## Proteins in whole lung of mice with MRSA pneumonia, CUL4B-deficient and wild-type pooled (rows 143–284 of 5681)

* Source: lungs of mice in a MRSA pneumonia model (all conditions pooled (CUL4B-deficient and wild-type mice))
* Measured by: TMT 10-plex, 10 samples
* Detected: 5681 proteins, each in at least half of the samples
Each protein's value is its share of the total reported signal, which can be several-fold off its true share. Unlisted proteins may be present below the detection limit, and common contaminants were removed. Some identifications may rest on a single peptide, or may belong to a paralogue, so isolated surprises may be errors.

| rank | gene | accession | protein | share (%) |
| --- | --- | --- | --- | --- |
| 143 | Serpinb6a | F8WIV2 | Serine (or cysteine) peptidase inhibitor, clade B, member 6a | 0.11 |
| 144 | Kif5b | Q61768 | Kinesin-1 heavy chain | 0.11 |
| 145 | G6pdx | Q00612 | Glucose-6-phosphate 1-dehydrogenase X | 0.1 |
| 146 | Tjp1 | P39447 | Tight junction protein 1 | 0.1 |
| 147 | Cndp2 | Q9D1A2 | Cytosolic non-specific dipeptidase | 0.1 |
| 148 | Rrbp1 | A2AVJ7 | Ribosome-binding protein 1 | 0.1 |
| 149 | Cat | P24270 | Catalase | 0.1 |
| 150 | Actn1 | A1BN54 | Alpha actinin 1a | 0.1 |
| 151 | Ces1c | P23953 | Carboxylesterase 1C | 0.1 |
| 152 | Rab1a | Q5SW88 | RAB1A, member RAS oncogene family | 0.1 |
| 153 | Kng1 | A0A0R4J038 | Kininogen-1 | 0.1 |
| 154 | Aldh6a1 | Q9EQ20 | Methylmalonate-semialdehyde/malonate-semialdehyde dehydrogenase [acylating], mitochondrial | 0.1 |
| 155 | Utrn | E9Q6R7 | Utrophin | 0.1 |
| 156 | Ddx5 | Q61656 | Probable ATP-dependent RNA helicase DDX5 | 0.1 |
| 157 | Mvp | E9Q3X0 | Major vault protein | 0.1 |
| 158 | Cs | Q9CZU6 | Citrate synthase, mitochondrial | 0.1 |
| 159 | Atp6v1a | P50516 | V-type proton ATPase catalytic subunit A | 0.1 |
| 160 | Rps3a | P97351 | Small ribosomal subunit protein eS1 | 0.1 |
| 161 | Ezr | P26040 | Ezrin | 0.1 |
| 162 | Col6a3 | E9PWQ3 | Collagen, type VI, alpha 3 | 0.1 |
| 163 | Rpl7 | P14148 | Large ribosomal subunit protein uL30 | 0.099 |
| 164 | Mdh1 | P14152 | Malate dehydrogenase, cytoplasmic | 0.099 |
| 165 | Tpm4 | Q6IRU2 | Tropomyosin alpha-4 chain | 0.098 |
| 166 | Gm20547 | B8JJN0 | C3/C5 convertase | 0.097 |
| 167 | Hnrnpa2b1 | O88569 | Heterogeneous nuclear ribonucleoproteins A2/B1 | 0.097 |
| 168 | Acadl | A0A0R4J083 | Long-chain specific acyl-CoA dehydrogenase, mitochondrial | 0.097 |
| 169 | Anxa6 | P14824 | Annexin A6 | 0.095 |
| 170 | Lmna | P48678 | Prelamin-A/C | 0.095 |
| 171 | Atp2a2 | O55143 | Sarcoplasmic/endoplasmic reticulum calcium ATPase 2 | 0.094 |
| 172 | Hnrnpk | B2M1R6 | Heterogeneous nuclear ribonucleoprotein K | 0.094 |
| 173 | Wars1 | P32921 | Tryptophan--tRNA ligase, cytoplasmic | 0.094 |
| 174 | Pgm1 | Q9D0F9 | Phosphoglucomutase-1 | 0.093 |
| 175 | Fbn1 | Q61554 | Fibrillin-1 | 0.093 |
| 176 | Myo1c | Q9WTI7 | Unconventional myosin-Ic | 0.092 |
| 177 | Serpinb9 | O08797 | Leukocyte elastase inhibitor | 0.092 |
| 178 | Etfa | Q99LC5 | Electron transfer flavoprotein subunit alpha, mitochondrial | 0.092 |
| 179 | Hadha | Q8BMS1 | Trifunctional enzyme subunit alpha, mitochondrial | 0.092 |
| 180 | Akr1b1 | P45376 | Aldo-keto reductase family 1 member B1 | 0.092 |
| 181 | Ngp | O08692 | Neutrophilic granule protein | 0.092 |
| 182 | Cald1 | Q8VCQ8 | Caldesmon 1 | 0.091 |
| 183 | Fmo2 | Q8K2I3 | Dimethylaniline monooxygenase [N-oxide-forming] 2 | 0.091 |
| 184 | Por | P37040 | NADPH--cytochrome P450 reductase | 0.091 |
| 185 | Canx | P35564 | Calnexin | 0.091 |
| 186 | Fga | E9PV24 | Fibrinogen alpha chain | 0.091 |
| 187 | Rps3 | P62908 | Small ribosomal subunit protein uS3 | 0.09 |
| 188 | Mthfd1 | Q922D8 | C-1-tetrahydrofolate synthase, cytoplasmic | 0.09 |
| 189 | Fgg | Q8VCM7 | Fibrinogen gamma chain | 0.09 |
| 190 | Lmnb1 | P14733 | Lamin-B1 | 0.09 |
| 191 | Pgam1 | Q9DBJ1 | Phosphoglycerate mutase 1 | 0.09 |
| 192 | Pabpc1 | P29341 | Polyadenylate-binding protein 1 | 0.089 |
| 193 | Prep | Q9QUR6 | Prolyl endopeptidase | 0.089 |
| 194 | Itgb2 | Q542I8 | Integrin beta | 0.089 |
| 195 | Tpi1 | P17751 | Triosephosphate isomerase | 0.088 |
| 196 | Rnpep | Q8VCT3 | Aminopeptidase B | 0.088 |
| 197 | Coro1c | Q9WUM4 | Coronin-1C | 0.088 |
| 198 | Gsto1 | O09131 | Glutathione S-transferase omega-1 | 0.088 |
| 199 | Itih4 | E9PVD2 | Inter alpha-trypsin inhibitor, heavy chain 4 | 0.087 |
| 200 | Ap2b1 | Q9DBG3 | AP-2 complex subunit beta | 0.087 |
| 201 | Rhoa | Q9QUI0 | Transforming protein RhoA | 0.087 |
| 202 | Cct7 | P80313 | T-complex protein 1 subunit eta | 0.087 |
| 203 | Clip1 | Q922J3 | CAP-Gly domain-containing linker protein 1 | 0.087 |
| 204 | Rnh1 | A0A1B0GSG5 | Ribonuclease inhibitor | 0.087 |
| 205 | Npepps | Q11011 | Puromycin-sensitive aminopeptidase | 0.086 |
| 206 | Etfb | Q9DCW4 | Electron transfer flavoprotein subunit beta | 0.086 |
| 207 | Hnrnpl | G5E924 | Heterogeneous nuclear ribonucleoprotein L | 0.086 |
| 208 | Hspa4l | P48722 | Heat shock 70 kDa protein 4L | 0.086 |
| 209 | Tcp1 | P11983 | T-complex protein 1 subunit alpha | 0.086 |
| 210 | Limch1 | Q3UH68 | LIM and calponin homology domains-containing protein 1 | 0.085 |
| 211 | Ctnna1 | P26231 | Catenin alpha-1 | 0.085 |
| 212 | Ca2 | P00920 | Carbonic anhydrase 2 | 0.085 |
| 213 | Cdc42 | P60766 | Cell division control protein 42 homolog | 0.085 |
| 214 | Adh1 | P00329 | Alcohol dehydrogenase 1 | 0.085 |
| 215 | Eea1 | Q8BL66 | Early endosome antigen 1 | 0.084 |
| 216 | Pak2 | Q8CIN4 | Serine/threonine-protein kinase PAK 2 | 0.084 |
| 217 | Capzb | A2AMW0 | F-actin-capping protein subunit beta | 0.084 |
| 218 | Glod4 | Q9CPV4 | Glyoxalase domain-containing protein 4 | 0.084 |
| 219 | Uggt1 | Q6P5E4 | UDP-glucose:glycoprotein glucosyltransferase 1 | 0.084 |
| 220 | Acadvl | P50544 | Very long-chain specific acyl-CoA dehydrogenase, mitochondrial | 0.084 |
| 221 | Actr2 | P61161 | Actin-related protein 2 | 0.083 |
| 222 | Ahsg | P29699 | Alpha-2-HS-glycoprotein | 0.083 |
| 223 | Capn2 | O08529 | Calpain-2 catalytic subunit | 0.083 |
| 224 | Sucla2 | Q9Z2I9 | Succinate--CoA ligase [ADP-forming] subunit beta, mitochondrial | 0.083 |
| 225 | Akr1a1 | Q9JII6 | Aldo-keto reductase family 1 member A1 | 0.082 |
| 226 | Ilk | O55222 | Scaffold protein ILK | 0.082 |
| 227 | Hdlbp | Q8VDJ3 | Vigilin | 0.082 |
| 228 | Numa1 | E9Q7G0 | Nuclear mitotic apparatus protein 1 | 0.082 |
| 229 | Atic | Q9CWJ9 | Bifunctional purine biosynthesis protein ATIC | 0.082 |
| 230 | Usp5 | P56399 | Ubiquitin carboxyl-terminal hydrolase 5 | 0.082 |
| 231 | Hnrnpm | Q9D0E1 | Heterogeneous nuclear ribonucleoprotein M | 0.082 |
| 232 | Hspe1 | Q64433 | 10 kDa heat shock protein, mitochondrial | 0.081 |
| 233 | Prdx2 | Q61171 | Peroxiredoxin-2 | 0.081 |
| 234 | Cd177 | Q8R2S8 | CD177 antigen | 0.081 |
| 235 | Ca3 | P16015 | Carbonic anhydrase 3 | 0.081 |
| 236 | Hnrnpul2 | Q00PI9 | Heterogeneous nuclear ribonucleoprotein U-like protein 2 | 0.08 |
| 237 | Pygb | Q8CI94 | Glycogen phosphorylase, brain form | 0.08 |
| 238 | Lmo7 | F6VG99 | LIM domain only 7 | 0.08 |
| 239 | Rpl7a | P12970 | Large ribosomal subunit protein eL8 | 0.08 |
| 240 | Anxa2 | P07356 | Annexin A2 | 0.079 |
| 241 | Psmc3 | O88685 | 26S proteasome regulatory subunit 6A | 0.079 |
| 242 | Mprip | Q5SWZ5 | Myosin phosphatase Rho-interacting protein | 0.079 |
| 243 | Tjp2 | A0A3B2WBH9 | Tight junction protein ZO-2 | 0.079 |
| 244 | Psmd1 | Q3TXS7 | 26S proteasome non-ATPase regulatory subunit 1 | 0.079 |
| 245 | Cct3 | P80318 | T-complex protein 1 subunit gamma | 0.079 |
| 246 | Hyou1 | Q9JKR6 | Hypoxia up-regulated protein 1 | 0.079 |
| 247 | Dars1 | Q922B2 | Aspartate--tRNA ligase, cytoplasmic | 0.079 |
| 248 | Anp32a | O35381 | Acidic leucine-rich nuclear phosphoprotein 32 family member A | 0.079 |
| 249 | Gsta3 | P30115 | Glutathione S-transferase A3 | 0.079 |
| 250 | Pfn1 | P62962 | Profilin-1 | 0.078 |
| 251 | Cct5 | P80316 | T-complex protein 1 subunit epsilon | 0.078 |
| 252 | Lars1 | Q8BMJ2 | Leucine--tRNA ligase, cytoplasmic | 0.078 |
| 253 | Arpc1b | Q9WV32 | Actin-related protein 2/3 complex subunit 1B | 0.078 |
| 254 | Gda | Q9R111 | Guanine deaminase | 0.078 |
| 255 | Pnp | Q543K9 | Purine nucleoside phosphorylase | 0.078 |
| 256 | Arhgdib | Q61599 | Rho GDP-dissociation inhibitor 2 | 0.078 |
| 257 | Septin7 | E9Q1G8 | Septin | 0.077 |
| 258 | Slc25a5 | P51881 | ADP/ATP translocase 2 | 0.077 |
| 259 | Arhgdia | Q99PT1 | Rho GDP-dissociation inhibitor 1 | 0.077 |
| 260 | Eno3 | P21550 | Beta-enolase | 0.076 |
| 261 | Cnn1 | Q08091 | Calponin-1 | 0.076 |
| 262 | Sod1 | P08228 | Superoxide dismutase [Cu-Zn] | 0.076 |
| 263 | Hnrnpc | Q9Z204 | Heterogeneous nuclear ribonucleoproteins C1/C2 | 0.075 |
| 264 | Eif4a1 | P60843 | Eukaryotic initiation factor 4A-I | 0.075 |
| 265 | Hnrnpd | G5E8G0 | Heterogeneous nuclear ribonucleoprotein D0 | 0.075 |
| 266 | Snd1 | Q78PY7 | Staphylococcal nuclease domain-containing protein 1 | 0.075 |
| 267 | Fh | P97807 | Fumarate hydratase, mitochondrial | 0.075 |
| 268 | Pcca | Q91ZA3 | Propionyl-CoA carboxylase alpha chain, mitochondrial | 0.074 |
| 269 | Got2 | P05202 | Aspartate aminotransferase, mitochondrial | 0.074 |
| 270 | Serpinb6b | O08804 | NK13 | 0.074 |
| 271 | Lasp1 | Q61792 | LIM and SH3 domain protein 1 | 0.073 |
| 272 | Dld | O08749 | Dihydrolipoyl dehydrogenase, mitochondrial | 0.073 |
| 273 | Ide | Q8CGB9 | Insulin-degrading enzyme | 0.073 |
| 274 | Vwa5a | Q99KC8 | von Willebrand factor A domain-containing protein 5A | 0.073 |
| 275 | Gdi1 | P50396 | Rab GDP dissociation inhibitor alpha | 0.073 |
| 276 | Gm20390 | E9PZF0 | Nucleoside diphosphate kinase | 0.073 |
| 277 | Adh5 | P28474 | Alcohol dehydrogenase class-3 | 0.073 |
| 278 | Serpinc1 | P32261 | Antithrombin-III | 0.072 |
| 279 | Hk1 | G3UVV4 | Hexokinase | 0.072 |
| 280 | Tpr | Q7M739 | Nucleoprotein TPR | 0.072 |
| 281 | Ywhag | P61982 | 14-3-3 protein gamma | 0.072 |
| 282 | Gclc | P97494 | Glutamate--cysteine ligase catalytic subunit | 0.072 |
| 283 | Ppl | G5E898 | Periplakin | 0.072 |
| 284 | Ran | P62827 | GTP-binding nuclear protein Ran | 0.072 |